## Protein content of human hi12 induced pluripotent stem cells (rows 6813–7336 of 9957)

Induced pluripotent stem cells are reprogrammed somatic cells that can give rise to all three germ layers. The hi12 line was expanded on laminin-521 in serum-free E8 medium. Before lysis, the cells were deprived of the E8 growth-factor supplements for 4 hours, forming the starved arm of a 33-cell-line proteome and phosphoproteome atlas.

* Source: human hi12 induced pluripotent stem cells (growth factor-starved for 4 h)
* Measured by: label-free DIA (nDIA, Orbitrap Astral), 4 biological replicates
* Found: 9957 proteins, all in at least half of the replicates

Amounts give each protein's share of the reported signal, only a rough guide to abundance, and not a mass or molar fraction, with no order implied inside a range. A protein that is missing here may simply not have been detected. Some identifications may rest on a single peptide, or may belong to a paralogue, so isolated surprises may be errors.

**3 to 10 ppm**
* ABCB1
* ABCD1
* ABHD13
* ABI3
* ACBD7
* ACP5
* ADAMTS4
* ADAP1
* ADAT3
* ADGRE5
* ADGRL1
* ADGRL2
* AFF1
* AFTPH
* AHDC1
* AKT3
* ALKBH8
* AMOTL2
* ANAPC15
* ANKRD26
* ANKRD33B
* ANOS1
* AP1AR
* AP3M2
* AP5S1
* AP5Z1
* APH1A
* APH1B
* ARHGAP10
* ARHGAP11A
* ARHGAP19
* ARHGAP32
* ARHGAP45
* ARMC5
* ARMCX4
* ARNT
* ASAP2
* ASB9
* ATCAY
* ATF7
* ATP11A
* ATP11B
* ATP13A3
* ATRIP
* ATXN1L
* B3GALT5
* B4GALT4
* BAD
* BANP
* BARD1
* BBS7
* BLOC1S3
* BLOC1S4
* BLOC1S5
* BLZF1
* BORCS7
* BRCA1
* BTN2A1
* C15orf40
* C3
* C6orf120
* C7orf25
* CADM4
* CADPS
* CALB2
* CCDC186
* CCDC32
* CCM2
* CCNT2
* CDC42EP2
* CDH5
* CDK11A
* CDKN2A
* CDO1
* CDR2L
* CELSR2
* CENPB
* CENPI
* CEP76
* CERS5
* CFAP410
* CFAP46
* CHDH
* CHKB
* CHSY3
* CIR1
* CIRBP-AS1
* CLMN
* CMTM7
* CNRIP1
* CNTLN
* CNTNAP2
* CNTNAP3
* COA4
* COL14A1
* COMMD6
* COQ2
* CPNE2
* CPNE8
* CREB3L1
* CRTC1
* CRTC2
* CSPG4
* CTDSPL
* CTSV
* CYB5R4
* CYGB
* CYLD
* CYP27A1
* CYP2J2
* DALRD3
* DCAF15
* DCX
* DENND4A
* DENND5B
* DFFB
* DGKE
* DHRS3
* DIPK1B
* DIRAS1
* DNAJA4
* DNAJC15
* DNM1
* DNTTIP1
* DOT1L
* DPP8
* DPPA2
* DPY19L1
* DUSP11
* DUSP16
* DYNC2I2
* EDEM3
* EFNB1
* EFNB3
* ELF1
* ELOVL1
* EMC10
* ENDOD1
* ENTPD6
* EPC2
* EPHB2
* EPS8L1
* ERBB3
* ERCC4
* ERRFI1
* EURL
* EXO1
* EXOG
* FAAP100
* FAIM
* FAM168A
* FAM185A
* FAM193A
* FAM222B
* FBXO3
* FBXO46
* FER
* FGD1
* FGD6
* FGFR4
* FHDC1
* FHIP1A
* FHIP1B
* FKBP1B
* FKBP7
* FKBPL
* FLT1
* FOXO1
* FOXQ1
* FRMD6
* FUT8
* FXYD6
* FYCO1
* FYN
* G2E3
* GAB1
* GABPB2
* GALNT12
* GALNT13
* GALNT14
* GATAD1
* GBA2
* GCNT4
* GDF15
* GDPD1
* GFOD2
* GJC1
* GNA14
* GOLGA1
* GPATCH2L
* GPR180
* GPRASP2
* GPRIN1
* GRAMD1B
* GRK6
* GTF2H5
* GYG2
* HDAC4
* HERC3
* HERPUD1
* HSP90AB4P
* HUS1
* HVCN1
* ICA1
* ICE1
* IFITM2
* IFT122
* IFT140
* IFT172
* IFT56
* IFT70A
* IGSF9
* IL17RD
* IL1RAP
* ING5
* INPP4A
* INTS15
* INTS6L
* IP6K2
* ITPR1
* JRKL
* JTB
* KALRN
* KANSL3
* KAT2A
* KAT5
* KAT6B
* KBTBD2
* KCTD1
* KCTD3
* KCTD6
* KCTD9
* KDR
* KIF18A
* KIF18B
* KIF3C
* KLC3
* KLF3
* KLHL12
* KLHL25
* KMT2C
* KRIT1
* KRT10
* KRT2
* LAMC2
* LDHAL6B
* LENG9
* LGR4
* LIG4
* LIN54
* LIN9
* LOXL3
* LPGAT1
* LRIG2
* LRIG3
* LRR1
* LRRC8E
* MACC1
* MAN1A1
* MAN1A2
* MAPDA
* MBD1
* MBIP
* MCM10
* MCRIP2
* MED26
* MED7
* MED8
* METTL2A
* METTL8
* MFHAS1
* MGAT4B
* MGAT5
* Mgu
* MICAL2
* MIEF1
* MOB3A
* MRM2
* MROH1
* MRPL35
* MRPL42
* MT-CO3
* MTFMT
* MUL1
* MVB12A
* MX1
* N4BP2
* NAA80
* NCOA6
* NDN
* NDUFC1
* NECTIN1
* NEK1
* NET1
* NFAT5
* NFKB2
* NHLRC3
* NLGN4X
* NPHP3
* NPR2
* NR2C2
* NR3C1
* NR6A1
* NSMCE2
* NXT2
* NYNRIN
* OGDHL
* ORM2
* OSTM1
* PAAT
* PAM
* PAN2
* PAN3
* PBX1
* PCOLCE
* PDE2A
* PDP2
* PDSS2
* PGAP4
* PGS1
* PHETA1
* PHF20
* PHKA1
* PHLDA1
* PHLDA3
* PHYHD1
* PIGG
* PIK3C2B
* PIK3CB
* PIM2
* PIP4P1
* PIP5K1C
* PITPNC1
* PJA2
* PKD2
* PKIG
* PKNOX1
* PLD1
* PLEK2
* PLEKHG2
* PLPP6
* PMP2
* PNPLA4
* POM121
* POMGNT1
* PPIP5K1
* PPP1R14A
* PPP1R2
* PPP1R37
* PPT2
* PRICKLE1
* PRKAB2
* PRKCQ
* PRMT9
* PRODH
* PROSER1
* PSMC3IP
* PSTPIP2
* PTEN
* PXMP4
* RAB15
* RAB24
* RAB27B
* RAB29
* RAB38
* RAB39A
* RAB42
* RABL2A
* RAD51C
* RAP1GAP
* RARG
* RASGRP2
* RESF1
* RFK
* RFTN1
* RHBDD2
* RHBDD3
* RHBDF1
* ROGDI
* RPS26P11
* RPS6KA4
* RRAGA
* RSBN1
* RTN2
* RTN4RL2
* SARDH
* SASH1
* SAYSD1
* SBF2
* SC5D
* SCARF1
* SDR39U1
* SEC14L1
* SEC14L2
* SELENOK
* SEMA6A
* SEMA6B
* SEMA6D
* SEPTIN4
* SEPTIN5
* SERPING1
* SFXN2
* SFXN3
* SH2B1
* SH3RF1
* SHISA2
* SIX4
* SLC16A2
* SLC20A2
* SLC25A25
* SLC25A33
* SLC26A2
* SLC27A6
* SLC2A2
* SLC30A6
* SLC35F2
* SLC38A10
* SLC38A7
* SLC39A1
* SLC5A3
* SLC7A6OS
* SLFN5
* SNX19
* SPRY4
* SRR
* SSH2
* ST13P5
* STARD4
* STBD1
* STC2
* STIL
* STIM2
* STK33
* STK35
* SYNGR3
* SYTL2
* TADA1
* TAF1
* TAF1B
* TANK
* TBC1D20
* TCF7L1
* TCIRG1
* TCTN3
* TEAD4
* TENT5B
* TEX30
* TFAP2C
* TFE3
* TIPIN
* TMEM131L
* TMEM132A
* TMEM186
* TMEM259
* TMEM38B
* TMEM68
* TMPPE
* TNFRSF10C
* TNRC6C
* TNS1
* TOM1L2
* TOMM40L
* TOPORS
* TPST1
* TRAPPC10
* TRAPPC6A
* TRDMT1
* TRERF1
* TRIM36
* TRIM37
* TRIM46
* TRIM59
* TRMT10A
* TSPAN9
* TSTD2
* TTC13
* TULP3
* TYRO3
* TYW3
* UBASH3B
* UBOX5
* UBR3
* UIMC1
* ULK1
* USF2
* USP37
* USP38
* USP40
* USP42
* USP43
* VAMP2
* VAMP5
* VASN
* VEZT
* VGLL4
* VPS50
* WDFY2
* WDR19
* WDR20
* WDR41
* WDSUB1
* WRAP73
* WWC3
* XPR1
* ZBTB1
* ZBTB11
* ZBTB2
* ZBTB3
* ZBTB9
* ZCRB1
* ZDHHC3
* ZFY
* ZMYND19
* ZNF101
* ZNF146
* ZNF330
* ZNF414
* ZNF444
* ZNF451
* ZNF507
* ZNF691
* ZNF696
* ZNF813
* ZNRF2